**Interferon gamma receptor 1 (IFNGR1) in Sus scrofa**

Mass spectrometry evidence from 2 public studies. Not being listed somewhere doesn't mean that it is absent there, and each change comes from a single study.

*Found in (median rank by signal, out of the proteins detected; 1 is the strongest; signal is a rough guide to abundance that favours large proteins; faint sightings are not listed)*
proximal colon  rank 1800 of 3500 (1 study)
ileum  rank 1800 of 3300 (1 study)
anterior pituitary cells  rank 3700 of 6400 (1 study)